Title: Homo sapiens Kelch-like ECH-associated protein 1 (KEAP1) [Q14145] (entries 1 to 268 of 537)

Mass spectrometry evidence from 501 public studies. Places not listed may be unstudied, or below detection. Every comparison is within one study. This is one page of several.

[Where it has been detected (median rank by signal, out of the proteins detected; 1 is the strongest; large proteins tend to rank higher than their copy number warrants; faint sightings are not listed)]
- KM12C cells [rank 470 of 6800 (1 study)]
- D283 Med cells [rank 580 of 9600 (1 study)]
- UT-7 cells [rank 460 of 5900 (1 study)]
- KM12SM cells [rank 600 of 6700 (1 study)]
- NCI-H1975 cells [rank 950 of 7900 (1 study)]
- 143B cells [rank 740 of 4500 (1 study)]
- TEX cells [rank 1100 of 6800 (1 study)]
- HL-60 cells [rank 1100 of 5700 (3 studies, 940 to 2000)]
- imBMEP-A cells [rank 860 of 3500 (1 study)]
- A1847 cells [rank 1000 of 4400 (1 study)]
- LS180 cells [rank 1700 of 11000 (1 study)]
- BT-20 cells [rank 1000 of 4000 (1 study)]
- MDA-MB-415 cells [rank 1100 of 4000 (1 study)]
- LS174T cells [rank 1300 of 6000 (1 study)]
- BxPC-3 cells [rank 1000 of 3400 (2 studies)]
- SET-2 cells [rank 1400 of 5900 (1 study)]
- 1321N1 cells [rank 2000 of 11000 (1 study)]
- MDA-MB-468 cells [rank 1500 of 6200 (4 studies, 1200 to 2700)]
- hematopoietic stem cells [rank 1200 of 3500 (1 study)]
- CHP-212 cells [rank 890 of 1900 (1 study)]
- MDA-MB-231-LM2 cells [rank 1500 of 5600 (1 study)]
- KG-1a cells [rank 1600 of 6000 (1 study)]
- osteosarcoma cells [rank 1800 of 7100 (1 study)]
- EOL-1 cells [rank 1600 of 5900 (1 study)]
- NB4 cells [rank 1500 of 4900 (2 studies, 950 to 2100)]
- SNU-387 cells [rank 1800 of 6300 (2 studies, 910 to 2600)]
- NT2 cells [rank 1800 of 6100 (2 studies, 740 to 2800)]
- A2780 cells [rank 1900 of 7300 (3 studies, 1700 to 4500)]
- HEL92.1.7 cells [rank 1800 of 5800 (1 study)]
- NALM-6 cells [rank 2100 of 8100 (1 study)]
- OVCAR-8 cells [rank 2000 of 6600 (1 study)]
- CaOV3 cells [rank 1800 of 5000 (1 study)]
- U937 cells [rank 1900 of 5800 (5 studies, 1600 to 3000)]
- SK-N-BE(2) cells (Homo sapiens with Human alphaherpesvirus 3) [rank 1900 of 5600 (1 study)]
- K562 cells [rank 2000 of 6000 (22 studies, middle half 1600 to 2700)]
- skin organoid epidermis [rank 2200 of 7100 (1 study)]
- KBM-7 cells [rank 2300 of 7500 (1 study)]
- RS4;11 cells [rank 2000 of 5800 (1 study)]
- PLB-985 cells [rank 2100 of 5900 (1 study)]
- NB1 cells [rank 2500 of 8300 (2 studies, 2400 to 2600)]
- SW1990 cells [rank 2300 of 7000 (1 study)]
- KM12L4a cells [rank 2100 of 5600 (1 study)]
- HEL cells [rank 2100 of 5500 (1 study)]
- KYSE-270 cells [rank 2600 of 8300 (1 study)]
- A431 cells [rank 2500 of 8000 (2 studies, 1700 to 3300)]
- RD cells [rank 2500 of 7700 (2 studies, 2400 to 2600)]
- U1 cells (Homo sapiens with Human immunodeficiency virus 1) [rank 2300 of 6400 (1 study)]
- KM12 cells [rank 2100 of 5500 (2 studies, 1800 to 2400)]
- AML cells [rank 2200 of 6200 (2 studies, 2000 to 2500)]
- IMR-90 cells [rank 2500 of 7500 (1 study)]
- MM6 cells [rank 2200 of 5900 (1 study)]
- pluripotent stem cells [rank 2200 of 5600 (1 study)]
- JeKo-1 cells [rank 2200 of 5500 (1 study)]
- KG-1 cells [rank 2300 of 6000 (1 study)]
- ME-1 cells [rank 2200 of 5800 (1 study)]
- SKM-1 cells [rank 2300 of 6000 (1 study)]
- WaGa cells (Homo sapiens with Merkel cell polyomavirus) [rank 1900 of 4200 (1 study)]
- cultured breast cell line [rank 2500 of 6900 (1 study)]
- SCaBER cells [rank 2200 of 5400 (1 study)]
- SK-MEL-28 cells [rank 3100 of 11000 (1 study)]
- epidermal keratinocytes [rank 1700 of 3400 (2 studies, 1400 to 2100)]
- GP2d cells [rank 2400 of 6200 (1 study)]
- HPNE cells [rank 2100 of 4900 (1 study)]
- pancreatic cancer cells [rank 2400 of 6300 (1 study)]
- OCI-Ly1 cells [rank 2700 of 7900 (1 study)]
- HCC1937 cells [rank 1900 of 4100 (1 study)]
- giant cell tumor of bone cells [rank 2600 of 7000 (1 study)]
- LS1034 cells [rank 2700 of 7900 (1 study)]
- bone marrow mesenchymal stem cells [rank 2600 of 7100 (1 study)]
- NCI-H929 cells [rank 2900 of 8500 (1 study)]
- LM2 cells [rank 2700 of 7400 (1 study)]
- BT-474 cells [rank 2400 of 5800 (4 studies, 1300 to 3300)]
- cultured cancer cells [rank 2900 of 8300 (1 study)]
- articular chondrocytes [rank 2700 of 7200 (1 study)]
- PSN1 cells [rank 3000 of 8900 (1 study)]
- HaCaT cells [rank 2900 of 8400 (3 studies, 2800 to 4000)]
- liver sinusoidal endothelial cells [rank 2600 of 6800 (1 study)]
- OVSAHO cells [rank 2200 of 5000 (1 study)]
- Huh1 cells [rank 2400 of 5900 (2 studies, 1700 to 3100)]
- LNCaP cells [rank 2300 of 5400 (2 studies, 1700 to 3000)]
- Kasumi-1 cells [rank 2200 of 4500 (3 studies, 2000 to 2400)]
- RD cells (Homo sapiens with Enterovirus A71) [rank 1600 of 2600 (1 study)]
- dermal fibroblasts [rank 2600 of 6400 (3 studies, 2000 to 5000)]
- MV4-11 cells [rank 2600 of 6300 (6 studies, 1800 to 3100)]
- RKO cells [rank 2500 of 5900 (5 studies, 2100 to 3900)]
- ML-2 cells [rank 2500 of 5800 (1 study)]
- intestine [rank 1700 of 2600 (1 study)]
- LOUCY cells [rank 2000 of 3600 (1 study)]
- OCI-AML5 cells [rank 2600 of 5900 (1 study)]
- ECRF24 cells [rank 1900 of 3300 (1 study)]
- T2 cells [rank 2300 of 4700 (1 study)]
- SD-1 cells [rank 2600 of 5700 (1 study)]
- SW620 cells [rank 2800 of 6700 (4 studies, 550 to 3400)]
- organotypic epidermis [rank 2800 of 6700 (1 study)]
- Mono-Mac-6 cells [rank 2700 of 6000 (1 study)]
- A431/CCKBR cells [rank 2000 of 3500 (1 study)]
- brain endothelial cells [rank 3200 of 8500 (1 study)]
- SK-BR-3 cells [rank 2600 of 5600 (1 study)]
- H9 embryonic stem cells [rank 2300 of 4600 (1 study)]
- induced pluripotent stem cells [rank 3100 of 7800 (13 studies, middle half 2200 to 3600)]
- HAP1 cells [rank 3000 of 7100 (9 studies, middle half 2800 to 3100)]
- MOLM-13 cells [rank 2700 of 5800 (3 studies, 1800 to 2700)]
- PC-3 and PC-3M cells [rank 1800 of 2600 (1 study)]
- SW480 cells [rank 3100 of 7900 (5 studies, 780 to 3700)]
- embryonic stem cells [rank 3000 of 7200 (5 studies, 2700 to 4700)]
- SK-N-BE(2) cells [rank 2900 of 6600 (2 studies, 2100 to 3600)]
- lung endothelial cells [rank 3300 of 8500 (1 study)]
- colon [rank 2700 of 5600 (2 studies, 1600 to 3700)]
- lymphoma cell lines [rank 3400 of 9100 (1 study)]
- OE33 cells [rank 2700 of 5500 (1 study)]
- kidney endothelial cells [rank 3300 of 8500 (1 study)]
- keratinocytes [rank 2400 of 4300 (3 studies, 2300 to 3200)]
- colorectal tumor [rank 3200 of 8000 (2 studies, 3100 to 3300)]
- esophagus [rank 2800 of 5900 (2 studies, 2300 to 3300)]
- PEER cells [rank 2100 of 3400 (1 study)]
- EA.hy926 cells [rank 3200 of 7900 (2 studies, 2800 to 3700)]
- iPS cells [rank 3100 of 7100 (2 studies, 3000 to 3200)]
- jejunal enteroids [rank 3000 of 6700 (1 study)]
- MEG-01 cells [rank 3100 of 7300 (2 studies, 1800 to 4400)]
- tumor pericytes [rank 2700 of 5600 (1 study)]
- colon goblet cells [rank 3000 of 6800 (1 study)]
- SW1463 cells [rank 3400 of 8600 (1 study)]
- BT-549 cells [rank 3100 of 7000 (3 studies, 2600 to 3200)]
- THP-1 cells [rank 2900 of 6000 (11 studies, middle half 2600 to 3000)]
- osteoblasts [rank 3100 of 7100 (1 study)]
- NT2-D1 cells [rank 2600 of 4800 (1 study)]
- T47D cells [rank 2700 of 5200 (4 studies, 1900 to 4300)]
- KURAMOCHI cells [rank 2700 of 5100 (1 study)]
- head and neck squamous cell carcinoma tumor [rank 3600 of 9200 (1 study)]
- OPM-2 cells [rank 3400 of 8100 (1 study)]
- T cells [rank 2700 of 5100 (3 studies, 2100 to 3300)]
- OCI-AML2 cells [rank 2900 of 6100 (1 study)]
- Huh7 cells [rank 3200 of 7500 (8 studies, middle half 2700 to 4000)]
- QBI-293 cells [rank 3100 of 7000 (1 study)]
- medulloblastoma [rank 3400 of 8200 (1 study)]
- OCI-AML3 cells [rank 2700 of 5200 (2 studies, 2700 to 2800)]
- Caco-2 cells [rank 2800 of 5500 (2 studies, 1500 to 4100)]
- transplanted colon organoids [rank 2600 of 4700 (1 study)]
- medulloblastoma tumor [rank 3500 of 8300 (1 study)]
- KMS-34 cells [rank 2600 of 4700 (1 study)]
- PL-21 cells [rank 2900 of 5700 (1 study)]
- BLM cells [rank 3400 of 7700 (1 study)]
- HLE-B3 cells [rank 2600 of 4600 (1 study)]
- CCRF-CEM cells [rank 2300 of 3600 (1 study)]
- HPAC cells [rank 3000 of 6100 (1 study)]
- aortic endothelial cells [rank 3600 of 8600 (1 study)]
- Caki-1 cells [rank 2200 of 3400 (1 study)]
- MOLT-16 cells [rank 2200 of 3400 (1 study)]
- HCT116 cells [rank 3000 of 6100 (18 studies, middle half 2700 to 3400)]
- MCF10A cells [rank 3300 of 7300 (4 studies, 1700 to 3400)]
- HEK293 cells [rank 3300 of 7100 (21 studies, middle half 2300 to 4200)]
- HCT-15 cells [rank 2800 of 5400 (1 study)]
- cardiac endothelial cells [rank 3600 of 8400 (1 study)]
- SIG-M5 cells [rank 3000 of 5800 (1 study)]
- MDA-MB-231 cells [rank 3000 of 5900 (19 studies, middle half 2600 to 3700)]
- monocyte-derived mature dendritic cells (Homo sapiens with Human alphaherpesvirus 2) [rank 2400 of 3800 (1 study)]
- MM.1S cells [rank 3200 of 6800 (5 studies, 2600 to 3400)]
- HUVEC-CS cells [rank 3000 of 5900 (1 study)]
- LP-1 cells [rank 3500 of 8100 (1 study)]
- LNCaP AI cells [rank 3200 of 6700 (1 study)]
- LPS141 cells [rank 3600 of 8200 (1 study)]
- MOLT-4 cells [rank 2800 of 5000 (1 study)]
- sperm [rank 3300 of 6800 (2 studies, 2000 to 4600)]
- MFM223 and MDA-MB-231 cells [rank 3300 of 6900 (1 study)]
- JJN-3 cells [rank 3700 of 8400 (1 study)]
- CD8+ CAR-T cells [rank 3200 of 6400 (1 study)]
- T-ALL cells [rank 3500 of 7500 (1 study)]
- ALL-SIL cells [rank 2300 of 3300 (1 study)]
- NIH:OVCAR-3 cells [rank 2800 of 4900 (1 study)]
- NCI-H660 cells [rank 3900 of 9500 (1 study)]
- SUM159PT cells [rank 3000 of 5600 (3 studies, 2300 to 3600)]
- SNU-C5 cells (Homo sapiens with Escherichia coli) [rank 3900 of 9100 (1 study)]
- activated CD4+ T cells [rank 2400 of 3400 (1 study)]
- glioblastoma [rank 3700 of 8300 (2 studies, 1400 to 6000)]
- THP-1 cells (Homo sapiens with Semliki Forest virus) [rank 2900 of 4900 (1 study)]
- cancer cell lines [rank 3400 of 6900 (2 studies, 3400 to 3500)]
- Ewing sarcoma cells [rank 3500 of 7300 (1 study)]
- EGI-1 cells [rank 3100 of 5800 (1 study)]
- mature monocyte-derived dendritic cells [rank 2600 of 3800 (1 study)]
- monocyte-derived mature dendritic cells [rank 2600 of 3900 (1 study)]
- MUTZ-3 cells [rank 2700 of 4200 (1 study)]
- MCF-7 cells [rank 3600 of 7300 (14 studies, middle half 3100 to 4100)]
- NCI-H2030 cells [rank 3700 of 7900 (1 study)]
- Merkel cell carcinoma xenograft tumor (Homo sapiens with Mus musculus) [rank 4300 of 11000 (1 study)]
- cervical squamous cell carcinoma cells [rank 3300 of 6300 (1 study)]
- SNU-C5 cells [rank 3700 of 8000 (1 study)]
- foreskin fibroblasts [rank 4000 of 9000 (1 study)]
- U2OS cells [rank 3600 of 7400 (9 studies, middle half 2900 to 3900)]
- A-498 cells [rank 3100 of 5300 (2 studies, 1900 to 4200)]
- hTERT RPE-1 cells [rank 3700 of 7800 (2 studies, 3200 to 4200)]
- HEK293T cells [rank 3600 of 7300 (17 studies, middle half 2900 to 4100)]
- cancer-associated fibroblasts [rank 3400 of 6700 (2 studies, 3100 to 3800)]
- glioma stem cells [rank 3900 of 8500 (2 studies, 3200 to 4600)]
- MIA PaCa-2 cells [rank 3300 of 6100 (6 studies, 2700 to 4200)]
- TT cells [rank 3800 of 8100 (1 study)]
- urothelial tumoroids [rank 2600 of 3800 (1 study)]
- T24 cells [rank 3700 of 7700 (2 studies, 3600 to 3800)]
- PC-3 cells [rank 3500 of 6900 (7 studies, 1600 to 4600)]
- TIG-3 cells [rank 3500 of 6700 (1 study)]
- Hs 578T cells [rank 3100 of 5500 (1 study)]
- proximal tubular epithelial cells [rank 3400 of 6400 (1 study)]
- SiHa cells (Homo sapiens with Human papillomavirus type 16) [rank 2700 of 3900 (1 study)]
- N/TERT-1 keratinocytes [rank 3500 of 6900 (1 study)]
- AC16 cells [rank 3400 of 6500 (2 studies, 3400 to 3500)]
- mesangial cells [rank 3500 of 6800 (1 study)]
- blastocyst [rank 3300 of 5800 (1 study)]
- liver endothelial cells [rank 3900 of 8400 (1 study)]
- monocyte-derived mature dendritic cells (Homo sapiens with Human alphaherpesvirus 1) [rank 2700 of 3900 (1 study)]
- H1299 cells [rank 3700 of 7500 (2 studies, 3000 to 4400)]
- BJ-5ta cells [rank 3500 of 6400 (1 study)]
- trophectoderm-like cells [rank 4000 of 8600 (1 study)]
- breast tumor [rank 2900 of 4500 (2 studies, 2700 to 3200)]
- Jurkat cells [rank 3800 of 7500 (8 studies, middle half 2800 to 4300)]
- PANC-1 cells [rank 3700 of 7200 (4 studies, 3200 to 4600)]
- SK-OV-3 cells [rank 3000 of 4900 (1 study)]
- RC-K8 cells [rank 3900 of 7800 (1 study)]
- HUVEC [rank 4000 of 8500 (3 studies, 3600 to 4200)]
- HT-29 cells [rank 4200 of 9100 (3 studies, 3800 to 4300)]
- HMy2.C1R cells [rank 3900 of 7700 (1 study)]
- fibroblasts [rank 3900 of 7600 (1 study)]
- SU.86.86 cells [rank 3900 of 7900 (1 study)]
- IGROV1 cells [rank 3200 of 5200 (1 study)]
- AsPC-1 cells [rank 3600 of 6700 (1 study)]
- CD4+ CAR-T cells [rank 3200 of 5100 (1 study)]
- Flp-In T-REx 293 cells [rank 4100 of 8300 (1 study)]
- hepatocytes [rank 3200 of 5100 (1 study)]
- PEO1 cells [rank 3600 of 6300 (1 study)]
- ES-2 cells [rank 3100 of 4800 (1 study)]
- BE(2)-C cells [rank 3900 of 7400 (1 study)]
- COR-L24 cells [rank 4200 of 8500 (1 study)]
- blood outgrowth endothelial cells [rank 4200 of 8300 (1 study)]
- 2-cell embryo [rank 3600 of 6100 (1 study)]
- SK-MEL-147 cells [rank 4100 of 8000 (1 study)]
- brain microvascular endothelial cells [rank 3400 of 5300 (3 studies, 2900 to 4500)]
- A375 cells [rank 4100 of 8000 (3 studies, 3800 to 4200)]
- H460 cells [rank 3700 of 6500 (1 study)]
- HMC3 cells [rank 4200 of 8200 (1 study)]
- DLD-1 cells [rank 4400 of 8900 (3 studies, 4000 to 4800)]
- hepatic stellate cells [rank 3700 of 6400 (1 study)]
- Flp-In 293 cells [rank 4100 of 7700 (1 study)]
- vertebra bone marrow [rank 3400 of 5400 (1 study)]
- MCF7 and T47D cells [rank 4000 of 7400 (1 study)]
- CD4+ T cells [rank 4100 of 7700 (2 studies, 3700 to 4500)]
- lung adenocarcinoma cells [rank 4000 of 7100 (2 studies, 2100 to 5800)]
- stem cell-derived cerebral organoids [rank 3500 of 5600 (1 study)]
- renal proximal tubular epithelial cells (Homo sapiens with BK polyomavirus) [rank 3800 of 6400 (1 study)]
- skin [rank 3200 of 4700 (3 studies, 1900 to 3500)]
- Ramos cells [rank 3900 of 6700 (2 studies, 3100 to 4700)]
- SEM cells [rank 4300 of 8100 (1 study)]
- prostate cancer organoids [rank 4000 of 7100 (1 study)]
- Huh7 cells (Homo sapiens with SARS coronavirus) [rank 3800 of 6500 (1 study)]
- GSC456 glioblastoma stem cells [rank 4000 of 7000 (1 study)]
- 1BR3-hTERT cells [rank 4100 of 7400 (1 study)]
- pancreas [rank 3800 of 6200 (1 study)]
- Hep3B2.1-7 cells [rank 3900 of 6600 (1 study)]
- renal proximal tubular epithelial cells [rank 3800 of 6400 (1 study)]
- HepG2 cells [rank 4200 of 7700 (13 studies, middle half 2600 to 4700)]
- mesenchymal stem cells [rank 4000 of 6900 (2 studies, 3700 to 4300)]
- monocyte-derived macrophages [rank 3600 of 5800 (1 study)]
- 293T cells [rank 4200 of 7600 (1 study)]
- 293T cells (Homo sapiens with Severe acute respiratory syndrome coronavirus 2) [rank 4200 of 7600 (1 study)]
- ARPE-19 cells [rank 3900 of 6600 (2 studies, 3200 to 4600)]
- Huh7 cells (Homo sapiens with Severe acute respiratory syndrome coronavirus 2) [rank 4200 of 7600 (1 study)]
- iPSC-derived dopaminergic neurons [rank 4600 of 8800 (1 study)]
- A549 cells [rank 4400 of 8100 (3 studies, 3500 to 5100)]
- iPSC-derived cardiac cells [rank 4000 of 6800 (1 study)]
- SKOV3-IP1 cells [rank 3900 of 6300 (1 study)]
- hESC-derived organoids [rank 4200 of 7200 (1 study)]